== panF (Sodium/pantothenate symporter) in Escherichia coli ==

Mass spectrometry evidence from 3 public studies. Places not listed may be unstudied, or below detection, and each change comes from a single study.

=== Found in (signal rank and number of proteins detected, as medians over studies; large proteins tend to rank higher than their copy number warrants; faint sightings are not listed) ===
- cultured cells	no. 1600 of 2600 (1 study)

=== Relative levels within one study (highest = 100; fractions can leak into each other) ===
- fractions of cultured cells: membrane vesicles, gradient fraction 4 100, membrane vesicles, gradient fraction 3 96, membrane vesicles, gradient fraction 5 81, membrane vesicles, gradient fraction 6 64, down to membrane vesicles 34

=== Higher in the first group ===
- hfq deletion vs wild type, in Escherichia coli K-12 MG1655 cells grown in Gutnick minimal medium and nitrogen-starved for 24 h: 1.7x (n=3)